Selenop Selenoprotein P, Rattus norvegicus

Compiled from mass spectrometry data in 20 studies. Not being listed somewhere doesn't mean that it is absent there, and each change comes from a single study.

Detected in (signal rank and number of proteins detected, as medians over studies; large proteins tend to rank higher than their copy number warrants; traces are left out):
cerebrospinal fluid — rank 110 of 730 (2 studies, 77 to 150)
blood serum — rank 120 of 660 (2 studies, 36 to 200)
blood plasma — rank 120 of 230 (3 studies, 100 to 120)
heart left ventricle — rank 2100 of 3900 (1 study)
lateral septum — rank 2300 of 3800 (1 study)
heart — rank 2800 of 4500 (6 studies, 1900 to 3700)
kidney tubules — rank 3300 of 5900 (1 study)
glomerulus — rank 3500 of 6200 (1 study)
kidney — rank 3900 of 7600 (2 studies, 3300 to 4600)
neurointermediate lobe of pituitary — rank 4300 of 7000 (1 study)
heart primordium — rank 4600 of 7200 (1 study)
primitive heart tube — rank 4900 of 7100 (1 study)

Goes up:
lung tissue of rats; 3 h after oleic acid vs before treatment: 4× (n=3)
lung tissue of rats; 6 h after oleic acid vs before treatment: 3× (n=3)
lung tissue of rats; 24 h after oleic acid vs before treatment: 1.7× (n=3)
spinal cord of adult Sprague-Dawley rats; cryoapplication spinal cord injury site vs intact (15 h): 7.7× (n=2)